**Cibar1, CBY1-interacting BAR domain-containing protein 1, Mus musculus**

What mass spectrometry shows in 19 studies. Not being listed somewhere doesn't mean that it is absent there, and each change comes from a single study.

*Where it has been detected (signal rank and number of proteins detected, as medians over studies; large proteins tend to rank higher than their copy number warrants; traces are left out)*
• striatum; rank 4400 of 8800 (1 study)
• podocytes; rank 4100 of 7400 (1 study)
• mini-oocytes; rank 3700 of 6000 (1 study)
• lung adenocarcinoma cells; rank 3600 of 5500 (1 study)
• Hepa 1-6 cells; rank 4400 of 7800 (1 study)
• spinal cord stem cell cultures; rank 4700 of 7700 (1 study)
• fibroblasts; rank 4800 of 7900 (1 study)
• ML-1 cells; rank 4600 of 7000 (1 study)
• cerebral cortex; rank 5500 of 8600 (1 study)
• spermatogonia; rank 5100 of 7300 (1 study)
• embryonic fibroblasts; rank 5600 of 8500 (2 studies, 5600 to 5700)
• brain; rank 6900 of 9900 (1 study)

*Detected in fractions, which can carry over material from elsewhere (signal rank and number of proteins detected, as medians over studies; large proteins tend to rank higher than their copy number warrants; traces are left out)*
• embryonic stem cells, chromatin; rank 1600 of 7900 (1 study)

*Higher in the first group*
• Acly shRNA knockdown vs control, in mouse C3H10T1/2 cells: 1.8× (n=3)
• CGI-58 ASO vs control ASO, both on CDAHFD, in liver of mice fed a choline-deficient, L-amino acid-defined, high-fat diet: 1.7× (n=6)
• postnatal day 15 vs day 10, in oocytes isolated from mouse ovaries: 1.8× (n=6)
• round spermatids vs late diplotene spermatocytes, in sorted male germ cells from mouse testis: 1.7× (n=3)

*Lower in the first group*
• LPS and IL-4 (24 h) vs naive, in CD19+ B cells sorted from lymph nodes of adult C57BL/6 mice: 22× (n=3)
• LB100 vs control shRNA without drug, both after 3 h telomere uncapping at 37 °C, in TRF2ts Trf2-/-;p53-/- mouse embryonic fibroblasts: 1.7× (n=3)
• early diplotene vs late pachytene spermatocytes, in sorted male germ cells from mouse testis: 3.1× (n=3)